TCDM_14309, Small ubiquitin protein, Trypanosoma cruzi

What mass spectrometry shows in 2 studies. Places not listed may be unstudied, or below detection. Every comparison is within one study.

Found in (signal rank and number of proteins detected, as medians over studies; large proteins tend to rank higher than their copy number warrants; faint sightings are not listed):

  cultured cells (Trypanosoma cruzi with Rattus norvegicus) | no. 780 of 3100 (1 study)
  cultured cells | no. 1000 of 3400 (2 studies, 910 to 1100)

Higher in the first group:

  Trypanosoma cruzi Sylvio X10 amastigotes purified from infected H9-C2 cardiomyocyte cultures vs Trypanosoma cruzi Sylvio X10 epimastigotes from axenic culture | amastigotes vs epimastigotes | 1.5x (n=4)